## Cationic metabolites in gastrocnemius muscle of lipoprotein lipase transgenic versus wild-type rabbits on a high-fat diet

This compares gastrocnemius muscle from rabbits that overexpress lipoprotein lipase with that of wild-type rabbits after both had been fed a high-fat diet for 16 weeks. Lipoprotein lipase frees fatty acids from circulating triglyceride-rich lipoproteins for uptake by tissues, so more of the enzyme can raise the supply of fat to muscle. Amino acids, amines and acylcarnitines were measured by capillary electrophoresis mass spectrometry.

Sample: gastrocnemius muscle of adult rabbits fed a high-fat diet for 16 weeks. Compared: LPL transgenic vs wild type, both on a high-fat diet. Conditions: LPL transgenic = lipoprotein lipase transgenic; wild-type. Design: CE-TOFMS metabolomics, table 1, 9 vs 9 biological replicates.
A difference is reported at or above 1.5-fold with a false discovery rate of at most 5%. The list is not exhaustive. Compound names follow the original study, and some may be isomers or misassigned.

Of 83 compounds compared, 3 were higher and 1 lower in “LPL transgenic” than in “wild-type”.

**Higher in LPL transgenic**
Molecule	Fold change
Ornithine	2.9x
Argininosuccinic acid	1.8x
Dimethylarginine	1.6x

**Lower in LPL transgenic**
Metabolite	Fold change
CAR 8:0	2.2x

Ornithine and argininosuccinic acid, both intermediates of the urea cycle and arginine metabolism, are higher in transgenic muscle, as is a dimethylarginine. Octanoylcarnitine, a medium-chain acylcarnitine linked to fatty acid oxidation, is lower.